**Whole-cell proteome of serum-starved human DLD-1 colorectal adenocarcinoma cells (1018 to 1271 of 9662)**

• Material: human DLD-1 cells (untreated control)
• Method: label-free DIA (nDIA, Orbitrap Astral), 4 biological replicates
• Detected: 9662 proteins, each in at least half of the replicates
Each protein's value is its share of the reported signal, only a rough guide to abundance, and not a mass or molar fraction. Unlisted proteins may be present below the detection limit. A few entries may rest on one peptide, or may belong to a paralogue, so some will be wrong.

EIF2A (Eukaryotic translation initiation factor 2A): 0.017%; TARS3 (Threonine--tRNA ligase 2, cytoplasmic): 0.017%; MYO1C (Unconventional myosin-Ic): 0.017%; RAB21 (Ras-related protein Rab-21): 0.017%; AP3B1 (AP-3 complex subunit beta-1): 0.017%; BTF3 (Transcription factor BTF3): 0.017%; DNAJC7 (DnaJ homolog subfamily C member 7): 0.017%; MPDU1 (Mannose-P-dolichol utilization defect 1 protein): 0.017%.
AP2M1 (AP-2 complex subunit mu): 0.017%; HADHA (Trifunctional enzyme subunit alpha, mitochondrial): 0.017%; PCK2 (Phosphoenolpyruvate carboxykinase [GTP], mitochondrial): 0.017%; MTCH2 (Mitochondrial carrier homolog 2): 0.017%; OXSR1 (Serine/threonine-protein kinase OSR1): 0.017%; TUBA3C/TUBA3D (Tubulin alpha-3C chain): 0.017%; PDXK (Pyridoxal kinase): 0.017%; MISP (Mitotic interactor and substrate of PLK1): 0.017%.
RSU1 (Ras suppressor protein 1): 0.017%; NSFL1C (NSFL1 cofactor p47): 0.017%; EIF2AK2 (Interferon-induced, double-stranded RNA-activated protein kinase): 0.017%; ATXN10 (Ataxin-10): 0.017%; CYFIP1 (Cytoplasmic FMR1-interacting protein 1): 0.017%; UBQLN2 (Ubiquilin-2): 0.017%; SEC24C (Protein transport protein Sec24C): 0.017%; PCMT1 (Protein-L-isoaspartate(D-aspartate) O-methyltransferase): 0.017%.
PITPNB (Phosphatidylinositol transfer protein beta isoform): 0.017%; PGLS (6-phosphogluconolactonase): 0.017%; DDX42 (ATP-dependent RNA helicase DDX42): 0.017%; STT3A (Dolichyl-diphosphooligosaccharide--protein glycosyltransferase subunit STT3A): 0.017%; AP1G1 (AP-1 complex subunit gamma-1): 0.017%; TRIP13 (Pachytene checkpoint protein 2 homolog): 0.017%; GTPBP4 (GTP-binding protein 4): 0.017%; LMAN1 (Protein ERGIC-53): 0.017%.
EHD4 (EH domain-containing protein 4): 0.017%; DLD (Dihydrolipoyl dehydrogenase, mitochondrial): 0.017%; MYDGF (Myeloid-derived growth factor): 0.017%; SLC25A4 (ADP/ATP translocase 1): 0.017%; ATP6V1G2 (V-type proton ATPase subunit G 2): 0.017%; AKR1A1 (Aldo-keto reductase family 1 member A1): 0.017%; DPM1 (Dolichol-phosphate mannosyltransferase subunit 1): 0.016%; HLA-A (HLA class I histocompatibility antigen, A alpha chain): 0.016%.
NSF (Vesicle-fusing ATPase): 0.016%; NAT10 (RNA cytidine acetyltransferase): 0.016%; CMPK1 (UMP-CMP kinase): 0.016%; HIBADH (3-hydroxyisobutyrate dehydrogenase, mitochondrial): 0.016%; NPC2 (NPC intracellular cholesterol transporter 2): 0.016%; TMOD3 (Tropomodulin-3): 0.016%; PRRC1 (Protein PRRC1): 0.016%; JUP (Junction plakoglobin): 0.016%.
TOMM22 (Mitochondrial import receptor subunit TOM22 homolog): 0.016%; MYG1 (MYG1 exonuclease): 0.016%; FIS1 (Mitochondrial fission 1 protein): 0.016%; PPT1 (Palmitoyl-protein thioesterase 1): 0.016%; UMPS (Uridine 5'-monophosphate synthase): 0.016%; NDUFA8 (NADH dehydrogenase [ubiquinone] 1 alpha subcomplex subunit 8): 0.016%; RECQL (ATP-dependent DNA helicase Q1): 0.016%; H1-0 (Histone H1.0): 0.016%.
LSM5 (U6 snRNA-associated Sm-like protein LSm5): 0.016%; CHD4 (Chromodomain-helicase-DNA-binding protein 4): 0.016%; NUP107 (Nuclear pore complex protein Nup107): 0.016%; PES1 (Pescadillo homolog): 0.016%; SMC4 (Structural maintenance of chromosomes protein 4): 0.016%; CFL2 (Cofilin-2): 0.016%; DPYSL3 (Dihydropyrimidinase-related protein 3): 0.016%; ACSL3 (Fatty acid CoA ligase Acsl3): 0.016%.
RAB3D (Ras-related protein Rab-3D): 0.016%; UBE2M (NEDD8-conjugating enzyme Ubc12): 0.016%; IL18 (Interleukin-18): 0.016%; RAB6B (Ras-related protein Rab-6B): 0.016%; ALDH1B1 (Aldehyde dehydrogenase X, mitochondrial): 0.016%; STK24 (Serine/threonine-protein kinase 24): 0.016%; AARS1 (Alanine--tRNA ligase, cytoplasmic): 0.016%; SNX1 (Sorting nexin-1): 0.016%.
DAZAP1 (DAZ-associated protein 1): 0.016%; TPP2 (Tripeptidyl-peptidase 2): 0.016%; TMED10 (Transmembrane emp24 domain-containing protein 10): 0.016%; SDHB (Succinate dehydrogenase [ubiquinone] iron-sulfur subunit, mitochondrial): 0.016%; COPS4 (COP9 signalosome complex subunit 4): 0.016%; ISG15 (Ubiquitin-like protein ISG15): 0.016%; DKC1 (H/ACA ribonucleoprotein complex subunit DKC1): 0.016%; PIN1 (Peptidyl-prolyl cis-trans isomerase NIMA-interacting 1): 0.016%.
TIMM50 (Mitochondrial import inner membrane translocase subunit TIM50): 0.016%; DYNC1LI1 (Cytoplasmic dynein 1 light intermediate chain 1): 0.016%; ACAA1 (3-ketoacyl-CoA thiolase, peroxisomal): 0.016%; IGF2BP2 (Insulin-like growth factor 2 mRNA-binding protein 2): 0.016%; NDUFV2 (NADH dehydrogenase [ubiquinone] flavoprotein 2, mitochondrial): 0.016%; FAM98B (Protein FAM98B): 0.016%; HDGFL2 (Hepatoma-derived growth factor-related protein 2): 0.016%; RRP12 (RRP12-like protein): 0.016%.
MSI2 (RNA-binding protein Musashi homolog 2): 0.016%; RBM25 (RNA-binding protein 25): 0.015%; TFG (Protein TFG): 0.015%; DBNL (Drebrin-like protein): 0.015%; IPO4 (Importin-4): 0.015%; IDH3A (Isocitrate dehydrogenase [NAD] subunit alpha, mitochondrial): 0.015%; SMARCA5 (SWI/SNF-related matrix-associated actin-dependent regulator of chromatin subfamily A member 5): 0.015%; BAG2 (BAG family molecular chaperone regulator 2): 0.015%.
LBR (Delta(14)-sterol reductase LBR): 0.015%; TES (Testin): 0.015%; SMC2 (Structural maintenance of chromosomes protein 2): 0.015%; COLGALT1 (Procollagen galactosyltransferase 1): 0.015%; PDCD10 (Programmed cell death protein 10): 0.015%; PPME1 (Protein phosphatase methylesterase 1): 0.015%; PMPCB (Mitochondrial-processing peptidase subunit beta): 0.015%; MRPL12 (Large ribosomal subunit protein bL12m): 0.015%.
IMP3 (U3 small nucleolar ribonucleoprotein protein IMP3): 0.015%; DYNC1I2 (Cytoplasmic dynein 1 intermediate chain 2): 0.015%; MLEC (Malectin): 0.015%; CAB39 (Calcium-binding protein 39): 0.015%; AK1 (Adenylate kinase isoenzyme 1): 0.015%; ECHDC1 (Ethylmalonyl-CoA decarboxylase): 0.015%; PFDN5 (Prefoldin subunit 5): 0.015%; SSR1 (Translocon-associated protein subunit alpha): 0.015%.
GNAI2 (Guanine nucleotide-binding protein G(i) subunit alpha-2): 0.015%; PPP1R14B (Protein phosphatase 1 regulatory subunit 14B): 0.015%; MAPK1IP1L (MAPK-interacting and spindle-stabilizing protein-like): 0.015%; DNAJC8 (DnaJ homolog subfamily C member 8): 0.015%; PAK1 (Serine/threonine-protein kinase PAK 1): 0.015%; GNAI3 (Guanine nucleotide-binding protein G(i) subunit alpha-3): 0.015%; ATP1B1 (Sodium/potassium-transporting ATPase subunit beta-1): 0.015%; HNRNPUL1 (Heterogeneous nuclear ribonucleoprotein U-like protein 1): 0.015%.
TMEM109 (Voltage-gated monoatomic cation channel TMEM109): 0.015%; SRP54 (Signal recognition particle subunit SRP54): 0.015%; GNPNAT1 (Glucosamine 6-phosphate N-acetyltransferase): 0.015%; UFM1 (Ubiquitin-fold modifier 1): 0.015%; RO60 (RNA-binding protein RO60): 0.015%; RPL22L1 (Ribosomal protein eL22-like): 0.015%; TOMM34 (Mitochondrial import receptor subunit TOM34): 0.015%; HK1 (Hexokinase-1): 0.015%.
TWF2 (Twinfilin-2): 0.015%; MAD2L1 (Mitotic spindle assembly checkpoint protein MAD2A): 0.015%; NUMA1 (Nuclear mitotic apparatus protein 1): 0.015%; THRAP3 (Thyroid hormone receptor-associated protein 3): 0.015%; CSDE1 (Cold shock domain-containing protein E1): 0.015%; PPIH (Peptidyl-prolyl cis-trans isomerase H): 0.015%; DNAJA1 (DnaJ homolog subfamily A member 1): 0.015%; BAG6 (Large proline-rich protein BAG6): 0.015%.
IMUP (Immortalization up-regulated protein): 0.015%; SRSF11 (Serine/arginine-rich splicing factor 11): 0.015%; STT3B (Dolichyl-diphosphooligosaccharide--protein glycosyltransferase subunit STT3B): 0.015%; SLC25A10 (Mitochondrial dicarboxylate carrier): 0.015%; FXR1 (RNA-binding protein FXR1): 0.015%; SNX9 (Sorting nexin-9): 0.015%; DDAH1 (N(G),N(G)-dimethylarginine dimethylaminohydrolase 1): 0.015%; ATOX1 (Copper transport protein ATOX1): 0.015%.
MTHFD1L (Monofunctional C1-tetrahydrofolate synthase, mitochondrial): 0.015%; SNRNP40 (U5 small nuclear ribonucleoprotein 40 kDa protein): 0.015%; IDI1 (Isopentenyl-diphosphate Delta-isomerase 1): 0.015%; PNN (Pinin): 0.015%; XPNPEP1 (Xaa-Pro aminopeptidase 1): 0.015%; ALDH7A1 (Alpha-aminoadipic semialdehyde dehydrogenase): 0.015%; GNB1 (Guanine nucleotide-binding protein G(I)/G(S)/G(T) subunit beta-1): 0.015%; ACTL6B (Actin-like protein 6B): 0.015%.
YES1 (Tyrosine-protein kinase Yes): 0.015%; ETHE1 (Persulfide dioxygenase ETHE1, mitochondrial): 0.015%; PDHA1 (Pyruvate dehydrogenase E1 component subunit alpha, somatic form, mitochondrial): 0.015%; SF3A1 (Splicing factor 3A subunit 1): 0.015%; SLC16A1 (Monocarboxylate transporter 1): 0.015%; CDV3 (Protein CDV3 homolog): 0.015%; PAK2 (Serine/threonine-protein kinase PAK 2): 0.015%; ATP6V0C (V-type proton ATPase 16 kDa proteolipid subunit c): 0.015%.
CARHSP1 (Calcium-regulated heat-stable protein 1): 0.015%; TST (Thiosulfate sulfurtransferase): 0.014%; DDX19A (ATP-dependent RNA helicase DDX19A): 0.014%; ARF5 (ADP-ribosylation factor 5): 0.014%; RAB35 (Ras-related protein Rab-35): 0.014%; HMGCS1 (Hydroxymethylglutaryl-CoA synthase, cytoplasmic): 0.014%; DIAPH1 (Protein diaphanous homolog 1): 0.014%; CTSB (Cathepsin B): 0.014%.
SLC25A13 (Electrogenic aspartate/glutamate antiporter SLC25A13, mitochondrial): 0.014%; RPF2 (Ribosome production factor 2 homolog): 0.014%; RPL7L1 (Ribosomal protein uL30-like): 0.014%; SPTBN2 (Spectrin beta chain, non-erythrocytic 2): 0.014%; POR (NADPH--cytochrome P450 reductase): 0.014%; MTAP (S-methyl-5'-thioadenosine phosphorylase): 0.014%; PRPF4 (U4/U6 small nuclear ribonucleoprotein Prp4): 0.014%; FLNC (Filamin-C): 0.014%.
ARL3 (ADP-ribosylation factor-like protein 3): 0.014%; VPS29 (Vacuolar protein sorting-associated protein 29): 0.014%; FAM162A (Protein FAM162A): 0.014%; SNAP91 (Clathrin coat assembly protein AP180): 0.014%; POLR2E (DNA-directed RNA polymerases I, II, and III subunit RPABC1): 0.014%; PTPN1 (Tyrosine-protein phosphatase non-receptor type 1): 0.014%; PRPF40A (Pre-mRNA-processing factor 40 homolog A): 0.014%; FAM3C (Protein FAM3C): 0.014%.
SACM1L (Phosphatidylinositol-3-phosphatase SAC1): 0.014%; LARS1 (Leucine--tRNA ligase, cytoplasmic): 0.014%; NAGK (N-acetyl-D-glucosamine kinase): 0.014%; LAMTOR5 (Ragulator complex protein LAMTOR5): 0.014%; GNG12 (Guanine nucleotide-binding protein G(I)/G(S)/G(O) subunit gamma-12): 0.014%; MANF (Mesencephalic astrocyte-derived neurotrophic factor): 0.014%; PI4KA (Phosphatidylinositol 4-kinase alpha): 0.014%; PTPN21 (Tyrosine-protein phosphatase non-receptor type 21): 0.014%.
SOD2 (Superoxide dismutase [Mn], mitochondrial): 0.014%; GGCT (Gamma-glutamylcyclotransferase): 0.014%; MAGT1 (Dolichyl-diphosphooligosaccharide--protein glycosyltransferase subunit MAGT1): 0.014%; DHFR (Dihydrofolate reductase): 0.014%; GSPT2 (Eukaryotic peptide chain release factor GTP-binding subunit ERF3B): 0.014%; CUL4A (Cullin-4A): 0.014%; DSG2 (Desmoglein-2): 0.014%; PKP3 (Plakophilin-3): 0.014%.
GRPEL1 (GrpE protein homolog 1, mitochondrial): 0.014%; PRRC2C (Protein PRRC2C): 0.014%; PDLIM5 (PDZ and LIM domain protein 5): 0.014%; RALB (Ras-related protein Ral-B): 0.014%; TBL3 (Transducin beta-like protein 3): 0.014%; HMGCS2 (Hydroxymethylglutaryl-CoA synthase, mitochondrial): 0.014%; EHD1 (EH domain-containing protein 1): 0.014%; SLC29A1 (Equilibrative nucleoside transporter 1): 0.014%.
TUBB3 (Tubulin beta-3 chain): 0.014%; DDX18 (ATP-dependent RNA helicase DDX18): 0.014%; SNX5 (Sorting nexin-5): 0.014%; DDX27 (Probable ATP-dependent RNA helicase DDX27): 0.014%; ATP6V1B2 (V-type proton ATPase subunit B, brain isoform): 0.014%; PDCD6 (Programmed cell death protein 6): 0.014%; ATP5MK (ATP synthase F(0) complex subunit k, mitochondrial): 0.014%; PAPSS2 (Bifunctional 3'-phosphoadenosine 5'-phosphosulfate synthase 2): 0.014%.
GALK1 (Galactokinase): 0.014%; DNPEP (Aspartyl aminopeptidase): 0.014%; DENND2A (DENN domain-containing protein 2A): 0.014%; PFKM (ATP-dependent 6-phosphofructokinase, muscle type): 0.014%; SMARCC1 (SWI/SNF complex subunit SMARCC1): 0.014%; UPF1 (Regulator of nonsense transcripts 1): 0.014%; MGST3 (Glutathione S-transferase 3, mitochondrial): 0.014%; SBDS (Ribosome maturation protein SBDS): 0.014%.
COX6C (Cytochrome c oxidase subunit 6C): 0.014%; COPS6 (COP9 signalosome complex subunit 6): 0.013%; FLII (Protein flightless-1 homolog): 0.013%; CYFIP2 (Cytoplasmic FMR1-interacting protein 2): 0.013%; COPZ1 (Coatomer subunit zeta-1): 0.013%; GTF2I (General transcription factor II-I): 0.013%; SRSF5 (Serine/arginine-rich splicing factor 5): 0.013%; EBP (3-beta-hydroxysteroid-Delta(8),Delta(7)-isomerase): 0.013%.
SMU1 (WD40 repeat-containing protein SMU1): 0.013%; PMM2 (Phosphomannomutase 2): 0.013%; MRPS34 (Small ribosomal subunit protein mS34): 0.013%; S100A13 (Protein S100-A13): 0.013%; CYB5A (Cytochrome b5): 0.013%; SDHA (Succinate dehydrogenase [ubiquinone] flavoprotein subunit, mitochondrial): 0.013%; DRG1 (Developmentally-regulated GTP-binding protein 1): 0.013%; NHSL2 (NHS-like protein 2): 0.013%.
FXR2 (RNA-binding protein FXR2): 0.013%; PFAS (Phosphoribosylformylglycinamidine synthase): 0.013%; PDHB (Pyruvate dehydrogenase E1 component subunit beta, mitochondrial): 0.013%; ITGA3 (Integrin alpha-3): 0.013%; LGALS3BP (Galectin-3-binding protein): 0.013%; SHMT1 (Serine hydroxymethyltransferase, cytosolic): 0.013%; DAP3 (Small ribosomal subunit protein mS29): 0.013%; SUCLG1 (Succinate--CoA ligase [ADP/GDP-forming] subunit alpha, mitochondrial): 0.013%.
GSTK1 (Glutathione S-transferase kappa 1): 0.013%; LRRC40 (Leucine-rich repeat-containing protein 40): 0.013%; TXNDC12 (Thioredoxin domain-containing protein 12): 0.013%; HSPA14 (Heat shock 70 kDa protein 14): 0.013%; ATXN2L (Ataxin-2-like protein): 0.013%; GRWD1 (Glutamate-rich WD repeat-containing protein 1): 0.013%.